# Mus musculus Radial spoke head protein 4 homolog A (Rsph4a)

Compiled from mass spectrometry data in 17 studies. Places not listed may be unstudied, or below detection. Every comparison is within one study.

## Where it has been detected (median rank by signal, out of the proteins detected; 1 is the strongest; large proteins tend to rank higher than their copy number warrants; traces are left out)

• forebrain; #690 of 7600 (1 study)
• alveolar type 2 cells; #1700 of 3700 (1 study)
• cortical cultures; #2300 of 4200 (1 study)
• astrocytes; #3000 of 6800 (2 studies, 2700 to 3300)
• brain endothelial cells; #3000 of 6400 (2 studies, 2800 to 3200)
• lung; #3000 of 6300 (7 studies, 2600 to 3300)
• cortical cultures (Mus musculus with Human alphaherpesvirus 1); #2800 of 4100 (1 study)
• thalamus; #5600 of 8800 (1 study)

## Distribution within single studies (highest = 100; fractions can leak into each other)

• septum 100, striatum 55, olfactory bulb 34, tectum 34

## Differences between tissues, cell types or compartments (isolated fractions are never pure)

• isolated brain endothelial cells vs full brain tissue, in Mus musculus: quantified only in Brain endothelial cells (n=4)
• lung vs liver, ZT7, in Mus musculus nuclear extract: quantified only in Lung ZT7 (n=3)